**Actin-related protein 3 (act2) in Schizosaccharomyces pombe**

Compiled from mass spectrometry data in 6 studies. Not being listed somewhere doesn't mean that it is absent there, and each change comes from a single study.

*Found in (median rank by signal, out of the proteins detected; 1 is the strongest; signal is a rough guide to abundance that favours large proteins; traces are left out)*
cultured cells; rank 390 of 1800 (4 studies, 380 to 500)

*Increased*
phosphate-free medium for 4 h vs before starvation, in Schizosaccharomyces pombe whole-cell lysates: 1.3-fold
phosphate-free medium for 8 h vs before starvation, in Schizosaccharomyces pombe whole-cell lysates: 1.6-fold
phosphate-free medium for 12 h vs before starvation, in Schizosaccharomyces pombe whole-cell lysates: 1.7-fold
phosphate-free medium for 24 h vs before starvation, in Schizosaccharomyces pombe whole-cell lysates: 1.7-fold
phosphate starvation for 12 h vs phosphate-replete medium, in culture medium of Schizosaccharomyces pombe cells grown in defined synthetic medium for 12 h: 2.3-fold (n=3)